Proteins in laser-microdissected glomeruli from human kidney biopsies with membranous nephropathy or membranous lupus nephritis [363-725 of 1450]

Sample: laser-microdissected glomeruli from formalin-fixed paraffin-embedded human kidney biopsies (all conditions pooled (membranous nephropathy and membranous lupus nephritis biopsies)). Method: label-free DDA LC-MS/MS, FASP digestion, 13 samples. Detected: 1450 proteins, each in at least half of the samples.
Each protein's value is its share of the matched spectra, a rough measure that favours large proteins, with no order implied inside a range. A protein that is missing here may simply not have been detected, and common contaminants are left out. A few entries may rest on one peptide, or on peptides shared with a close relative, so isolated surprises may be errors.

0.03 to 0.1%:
ADD1 (Alpha-adducin); ADD3 (Gamma-adducin); ADH5 (Alcohol dehydrogenase class-3); AIF1L (Allograft inflammatory factor 1-like); AK1 (Adenylate kinase isoenzyme 1); ALDH6A1 (Methylmalonate-semialdehyde/malonate-semialdehyde dehydrogenase [acylating], mitochondrial); ALDH9A1 (4-trimethylaminobutyraldehyde dehydrogenase); ARF4 (ADP-ribosylation factor 4); ARF6 (ADP-ribosylation factor 6); ARHGAP1 (Rho GTPase-activating protein 1); ARPC1B (Actin-related protein 2/3 complex subunit 1B); ARPC3 (Actin-related protein 2/3 complex subunit 3).
ARPC5 (Actin-related protein 2/3 complex subunit 5); ASS1 (Argininosuccinate synthase); ATP2A2 (Sarcoplasmic/endoplasmic reticulum calcium ATPase 2); ATP6V1A (V-type proton ATPase catalytic subunit A); AZGP1 (Zinc-alpha-2-glycoprotein); BLVRB (Flavin reductase (NADPH)); C1QB (Complement C1q subcomponent subunit B); C1QC (Complement C1q subcomponent subunit C); C8A (Complement component C8 alpha chain); CAPN1 (Calpain-1 catalytic subunit); CAPZA2 (F-actin-capping protein subunit alpha-2); CAVIN1 (Caveolae-associated protein 1).
CCT4 (T-complex protein 1 subunit delta); CCT6A (T-complex protein 1 subunit zeta); CCT7 (T-complex protein 1 subunit eta); CKB (Creatine kinase B-type); CLIC4 (Chloride intracellular channel protein 4); COL12A1 (Collagen alpha-1(XII) chain); COL4A5 (Collagen alpha-5(IV) chain); COPA (Coatomer subunit alpha); COPB2 (Coatomer subunit beta'); COPG1 (Coatomer subunit gamma-1); CORO1B (Coronin-1B); CRYAB (Alpha-crystallin B chain).
CRYZ (Quinone oxidoreductase); CS (Citrate synthase, mitochondrial); CSRP2 (Cysteine and glycine-rich protein 2); CTNNA1 (Catenin alpha-1); CYCS (Cytochrome c); CYFIP1 (Cytoplasmic FMR1-interacting protein 1); DARS1 (Aspartate--tRNA ligase, cytoplasmic); DBN1 (Drebrin); DCTN1 (Dynactin subunit 1); DDN (Dendrin); DDX39B (Spliceosome RNA helicase DDX39B); DEFA1/DEFA3 (Neutrophil defensin 1).
DHX9 (ATP-dependent RNA helicase A); DLST (Dihydrolipoyllysine-residue succinyltransferase component of 2-oxoglutarate dehydrogenase complex, mitochondrial); DNA2 (DNA replication ATP-dependent helicase/nuclease DNA2); DNM2 (Dynamin-2); DYNLL2 (Dynein light chain 2, cytoplasmic); EEA1 (Early endosome antigen 1); EFHD1 (EF-hand domain-containing protein D1); ENDOD1 (Endonuclease domain-containing 1 protein); EPRS1 (Bifunctional glutamate/proline--tRNA ligase); F9 (Coagulation factor IX); FABP5 (Fatty acid-binding protein 5); FAM149B1 (Primary cilium assembly protein FAM149B1).
FARP1 (FERM, ARHGEF and pleckstrin domain-containing protein 1); FBLIM1 (Filamin-binding LIM protein 1); FBP1 (Fructose-1,6-bisphosphatase 1); FGF1 (Fibroblast growth factor 1); FLOT1 (Flotillin-1); FTL (Ferritin light chain); FUBP1 (Far upstream element-binding protein 1); GDI1 (Rab GDP dissociation inhibitor alpha); GNAS (Guanine nucleotide-binding protein G(s) subunit alpha isoforms XLas); GOT2 (Aspartate aminotransferase, mitochondrial); GSTA1/GSTA2/GSTA3/… (Glutathione S-transferase A1); GSTM3 (Glutathione S-transferase Mu 3).
H1-0 (Histone H1.0); HLA-DRA (HLA class II histocompatibility antigen, DR alpha chain); HNRNPH1/HNRNPH2 (Heterogeneous nuclear ribonucleoprotein H); HNRNPH3 (Heterogeneous nuclear ribonucleoprotein H3); HNRNPL (Heterogeneous nuclear ribonucleoprotein L); HP1BP3 (Heterochromatin protein 1-binding protein 3); HSD17B10 (3-hydroxyacyl-CoA dehydrogenase type-2); HSPA2 (Heat shock-related 70 kDa protein 2); HSPA4 (Heat shock 70 kDa protein 4); HYOU1 (Hypoxia up-regulated protein 1); ICAM1 (Intercellular adhesion molecule 1); IDH1 (Isocitrate dehydrogenase [NADP] cytoplasmic).
IGKV1D-33 (Immunoglobulin kappa variable 1-33); ILF2 (Interleukin enhancer-binding factor 2); IMMT (MICOS complex subunit MIC60); INHBE (Inhibin beta E chain); ITIH4 (Inter-alpha-trypsin inhibitor heavy chain H4); KCNMA1 (Calcium-activated potassium channel subunit alpha-1); KCTD12 (BTB/POZ domain-containing protein KCTD12); KHSRP (Far upstream element-binding protein 2); KIRREL1 (Kin of IRRE-like protein 1); KLC1 (Kinesin light chain 1); KPNB1 (Importin subunit beta-1); KTN1 (Kinectin).
LAMB1 (Laminin subunit beta-1); LAMP1 (Lysosome-associated membrane glycoprotein 1); LGALS3BP (Galectin-3-binding protein); LGALS7 (Galectin-7); MAL2 (Protein MAL2); MAP6 (Microtubule-associated protein 6); MIF (Macrophage migration inhibitory factor); MYH14 (Myosin-14); MYL9 (Myosin regulatory light polypeptide 9); MYO6 (Unconventional myosin-VI); NCKAP1 (Nck-associated protein 1); NDUFS1 (NADH-ubiquinone oxidoreductase 75 kDa subunit, mitochondrial).
NFASC (Neurofascin); NME1 (Nucleoside diphosphate kinase A); NONO (Non-POU domain-containing octamer-binding protein); NPEPPS (Puromycin-sensitive aminopeptidase); NPHS1 (Nephrin); NPM1 (Nucleophosmin); OGDH/OGDHL (2-oxoglutarate dehydrogenase complex component E1); PA2G4 (Proliferation-associated protein 2G4); PABPC1 (Polyadenylate-binding protein 1); PARD3B (Partitioning defective 3 homolog B); PAWR (PRKC apoptosis WT1 regulator protein); PCK2 (Phosphoenolpyruvate carboxykinase [GTP], mitochondrial).
PCYOX1 (Prenylcysteine oxidase 1); PDIA4 (Protein disulfide-isomerase A4); PDLIM7 (PDZ and LIM domain protein 7); PECAM1 (Platelet endothelial cell adhesion molecule); PICALM (Phosphatidylinositol-binding clathrin assembly protein); POSTN (Periostin); PPP1CB (Serine/threonine-protein phosphatase PP1-beta catalytic subunit); PPP2R1A (Serine/threonine-protein phosphatase 2A 65 kDa regulatory subunit A alpha isoform); PRDX3 (Thioredoxin-dependent peroxide reductase, mitochondrial); PRDX5 (Peroxiredoxin-5, mitochondrial); PRKAR2A (cAMP-dependent protein kinase type II-alpha regulatory subunit); PRKDC (DNA-dependent protein kinase catalytic subunit).
PSAP (Prosaposin); PSMA5 (Proteasome subunit alpha type-5); PSMA7 (Proteasome subunit alpha type-7); PSMC2 (26S proteasome regulatory subunit 7); PTPRO (Receptor-type tyrosine-protein phosphatase O); PYGB (Glycogen phosphorylase, brain form); RAB6A (Ras-related protein Rab-6A); RACK1 (Small ribosomal subunit protein RACK1); RAI14 (Ankycorbin); RBMX (RNA-binding motif protein, X chromosome); RHOA (Transforming protein RhoA); ROCK2 (Rho-associated protein kinase 2).
RPL11 (Large ribosomal subunit protein uL5); RPL14 (Large ribosomal subunit protein eL14); RPL18 (Large ribosomal subunit protein eL18); RPL4 (Large ribosomal subunit protein uL4); RPL7 (Large ribosomal subunit protein uL30); RPL7A (Large ribosomal subunit protein eL8); RPLP0 (60S acidic ribosomal protein P0); RPS13 (Small ribosomal subunit protein uS15); RPS14 (Small ribosomal subunit protein uS11); RPS16 (Small ribosomal subunit protein uS9); RPS19 (Small ribosomal subunit protein eS19); RPS2 (Small ribosomal subunit protein uS5).
RPS20 (Small ribosomal subunit protein uS10); RPS25 (Small ribosomal subunit protein eS25); RPS4X/RPS4Y2 (Small ribosomal subunit protein eS4, X isoform); RPS9 (Small ribosomal subunit protein uS4); RTCB (RNA-splicing ligase RtcB homolog); S100A6 (Protein S100-A6); SEC22B (Vesicle-trafficking protein SEC22b); SERPINB1 (Leukocyte elastase inhibitor); SERPINB6 (Serpin B6); SERPINF1 (Pigment epithelium-derived factor); SLC25A3 (Solute carrier family 25 member 3); SLC25A4 (ADP/ATP translocase 1).
SLC4A1 (Band 3 anion transport protein); SLK (STE20-like serine/threonine-protein kinase); SND1 (Staphylococcal nuclease domain-containing protein 1); SNX1 (Sorting nexin-1); SORBS2 (Sorbin and SH3 domain-containing protein 2); SQOR (Sulfide:quinone oxidoreductase, mitochondrial); SRSF1 (Serine/arginine-rich splicing factor 1); ST13/ST13P5 (Hsc70-interacting protein); STIP1 (Stress-induced-phosphoprotein 1); TALDO1 (Transaldolase); TCP1 (T-complex protein 1 subunit alpha); TRIM28 (Transcription intermediary factor 1-beta).
TUBB6 (Tubulin beta-6 chain); TWF2 (Twinfilin-2); TXN (Thioredoxin); UBE2N (Ubiquitin-conjugating enzyme E2 N); UBE2V1/UBE2V2 (Ubiquitin-conjugating enzyme E2 variant 1); UGP2 (UTP--glucose-1-phosphate uridylyltransferase); USO1 (General vesicular transport factor p115); VARS1 (Valine--tRNA ligase); VDAC2 (Non-selective voltage-gated ion channel VDAC2); VPS26A (Vacuolar protein sorting-associated protein 26A); VWA1 (von Willebrand factor A domain-containing protein 1); WARS1 (Tryptophan--tRNA ligase, cytoplasmic).
YWHAH (14-3-3 protein eta).

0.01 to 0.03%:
ACP1 (Low molecular weight phosphotyrosine protein phosphatase); AK3 (GTP:AMP phosphotransferase AK3, mitochondrial); ALDH1A1 (Aldehyde dehydrogenase 1A1); ANO6 (Anoctamin-6); AP1G1 (AP-1 complex subunit gamma-1); APMAP (Adipocyte plasma membrane-associated protein); APOA2 (Apolipoprotein A-II); APOL2 (Apolipoprotein L2); AQP1 (Aquaporin-1); ARHGEF12 (Rho guanine nucleotide exchange factor 12); ASAH1 (Acid ceramidase); ATP5F1C (ATP synthase F(1) complex subunit gamma, mitochondrial).
ATP6V1B2 (V-type proton ATPase subunit B, brain isoform); BHMT (Betaine--homocysteine S-methyltransferase 1); BTN1A1 (Butyrophilin subfamily 1 member A1); CAVIN2 (Caveolae-associated protein 2); CCT5 (T-complex protein 1 subunit epsilon); CD2AP (CD2-associated protein); CD47 (Leukocyte surface antigen CD47); CD81 (Tetraspanin); CDC42 (Cell division control protein 42 homolog); CGNL1 (Cingulin-like protein 1); COX4I1 (Cytochrome c oxidase subunit 4 isoform 1, mitochondrial); COX5A (Cytochrome c oxidase subunit 5A, mitochondrial).
COX5B (Cytochrome c oxidase subunit 5B, mitochondrial); CP (Ceruloplasmin); CRB2 (Protein crumbs homolog 2); CSPG4 (Chondroitin sulfate proteoglycan 4); CTNND1 (Catenin delta-1); DAG1 (Dystroglycan 1); DDAH2 (Putative hydrolase DDAH2); DDOST (Dolichyl-diphosphooligosaccharide--protein glycosyltransferase 48 kDa subunit); DDX5 (Probable ATP-dependent RNA helicase DDX5); DNPEP (Aspartyl aminopeptidase); DPP4 (Dipeptidyl peptidase 4); ECH1 (Delta(3,5)-Delta(2,4)-dienoyl-CoA isomerase, mitochondrial).
ECHS1 (Enoyl-CoA hydratase, mitochondrial); ECM1 (Extracellular matrix protein 1); EFNB1 (Ephrin-B1); EHD1 (EH domain-containing protein 1); EIF2S3/EIF2S3B (Eukaryotic translation initiation factor 2 subunit 3); EIF4B (Eukaryotic translation initiation factor 4B); ENG (Endoglin); ERP44 (Endoplasmic reticulum resident protein 44); ETFA (Electron transfer flavoprotein subunit alpha, mitochondrial); ETFB (Electron transfer flavoprotein subunit beta); EVA1B (Protein eva-1 homolog B); EXOC3L2 (Exocyst complex component 3-like protein 2).
FABP4 (Fatty acid-binding protein, adipocyte); FERMT3 (Fermitin family homolog 3); FKBP1A (Peptidyl-prolyl cis-trans isomerase FKBP1A); FLOT2 (Flotillin-2); FUS (RNA-binding protein FUS); GBE1 (1,4-alpha-glucan-branching enzyme); GNA11 (Guanine nucleotide-binding protein subunit alpha-11); GNB2/GNB4 (Guanine nucleotide-binding protein G(I)/G(S)/G(T) subunit beta-2); GOT1 (Aspartate aminotransferase, cytoplasmic); GPX1 (Glutathione peroxidase 1); GRHPR (Glyoxylate reductase/hydroxypyruvate reductase); GSR (Glutathione reductase, mitochondrial).
GSTO1 (Glutathione S-transferase omega-1); H1-2 (Histone H1.2); H3-7 (Histone H3-7); H3C1/H3-3A/H3C15 (Histone H3.1); HDLBP (Vigilin); HEBP1 (Heme-binding protein 1); HLA-C (HLA class I histocompatibility antigen, C alpha chain); HPX (Hemopexin); HSPA6 (Heat shock 70 kDa protein 6); HSPE1 (10 kDa heat shock protein, mitochondrial); IARS1 (Isoleucine--tRNA ligase, cytoplasmic); IGHV3-72 (Immunoglobulin heavy variable 3-72).
IGHV3-74 (Immunoglobulin heavy variable 3-74); IGHV4-61/IGHV4-39/IGHV4-59/… (Immunoglobulin heavy variable 4-61); ISYNA1 (Inositol-3-phosphate synthase 1); ITGB3 (Integrin beta-3); ITIH2 (Inter-alpha-trypsin inhibitor heavy chain H2); KANK3 (KN motif and ankyrin repeat domain-containing protein 3); LAMA2 (Laminin subunit alpha-2); LANCL1 (Glutathione S-transferase LANCL1); LIMA1 (LIM domain and actin-binding protein 1); LIMS1 (LIM and senescent cell antigen-like-containing domain protein 1); LPL (Lipoprotein lipase); LTF (Lactotransferrin).
LYZ (Lysozyme C); MAGI2 (Membrane-associated guanylate kinase, WW and PDZ domain-containing protein 2); MAPT (Microtubule-associated protein tau); MECP2 (Methyl-CpG-binding protein 2); MT-CO2 (Cytochrome c oxidase subunit 2); MTDH (Protein LYRIC); MX1 (Interferon-induced GTP-binding protein Mx1); NDRG2 (Protein NDRG2); NRIP2 (Nuclear receptor-interacting protein 2); PALS1 (Protein PALS1); PCBP2 (Poly(rC)-binding protein 2); PCMT1 (Protein-L-isoaspartate(D-aspartate) O-methyltransferase).
PDGFRB (Platelet-derived growth factor receptor beta); PDHB (Pyruvate dehydrogenase E1 component subunit beta, mitochondrial); PFKL (ATP-dependent 6-phosphofructokinase, liver type); PGLS (6-phosphogluconolactonase); PKP1 (Plakophilin-1); PLIN3 (Perilipin-3); PNP (Purine nucleoside phosphorylase); PSMA3 (Proteasome subunit alpha type-3); PSMB1 (Proteasome subunit beta type-1); PSMB2 (Proteasome subunit beta type-2); PSMD2 (26S proteasome non-ATPase regulatory subunit 2); PSME2 (Proteasome activator complex subunit 2).
PTBP1 (Polypyrimidine tract-binding protein 1); PURA (Transcriptional activator protein Pur-alpha); RAB10 (Ras-related protein Rab-10); RAB14 (Ras-related protein Rab-14); RAB2A (Ras-related protein Rab-2A); RAD23B (UV excision repair protein RAD23 homolog B); RAP1A (Ras-related protein Rap-1A); RAP1B/RAP1A (Ras-related protein Rap-1b); RDX (Radixin); RHOC/RHOA (Rho-related GTP-binding protein RhoC); RIPOR1 (Rho family-interacting cell polarization regulator 1); RPL10A (Large ribosomal subunit protein uL1).
RPL12 (Large ribosomal subunit protein uL11); RPL13A/RPL13AP3 (Large ribosomal subunit protein uL13); RPL15 (Large ribosomal subunit protein eL15); RPL23A (Large ribosomal subunit protein uL23); RPL24 (Large ribosomal subunit protein eL24); RPL27 (Large ribosomal subunit protein eL27); RPL27A (Large ribosomal subunit protein uL15); RPL9 (Large ribosomal subunit protein uL6); RPLP2 (Large ribosomal subunit protein P2); RPN2 (Dolichyl-diphosphooligosaccharide--protein glycosyltransferase subunit 2); RPS10/RPS10P5 (Small ribosomal subunit protein eS10); RPS28 (Small ribosomal subunit protein eS28).
RPS5 (Small ribosomal subunit protein uS7); RPS6 (Small ribosomal subunit protein eS6); S100A11 (Protein S100-A11); S100A4 (Protein S100-A4); SCARB2 (Lysosome membrane protein 2); SEC31A (Protein transport protein Sec31A); SERPINB9 (Serpin B9); SERPING1 (Plasma protease C1 inhibitor); SET (Protein SET); SLC25A11 (Mitochondrial 2-oxoglutarate/malate carrier protein); SLC44A2 (Choline transporter-like protein 2); SNCA (Alpha-synuclein).
SNRPD3 (Small nuclear ribonucleoprotein Sm D3); SNX3 (Sorting nexin-3); SNX6 (Sorting nexin-6); SORBS3 (Vinexin); SRGAP2/SRGAP1 (SLIT-ROBO Rho GTPase-activating protein 2); SUCLG2 (Succinate--CoA ligase [GDP-forming] subunit beta, mitochondrial); SYNCRIP (Heterogeneous nuclear ribonucleoprotein Q); SYNE1 (Nesprin-1); TKFC (Triokinase/FMN cyclase); TMPO (Lamina-associated polypeptide 2, isoform alpha); TOM1L2 (TOM1-like protein 2); TPP1 (Tripeptidyl-peptidase 1).
TRIOBP (TRIO and F-actin-binding protein); TRMT11 (tRNA (guanine(10)-N(2))-methyltransferase TRMT11); TTR (Transthyretin); TUBA4A (Tubulin alpha-4A chain); TWF1 (Twinfilin-1); TXNRD1 (Thioredoxin reductase 1, cytoplasmic); UQCRC1 (Cytochrome b-c1 complex subunit 1, mitochondrial); UQCRC2 (Cytochrome b-c1 complex subunit 2, mitochondrial); USP5 (Ubiquitin carboxyl-terminal hydrolase 5); VAMP3 (Vesicle-associated membrane protein 3); VWF (von Willebrand factor); WFS1 (Wolframin).
XRCC5 (X-ray repair cross-complementing protein 5); YBX1 (Y-box-binding protein 1).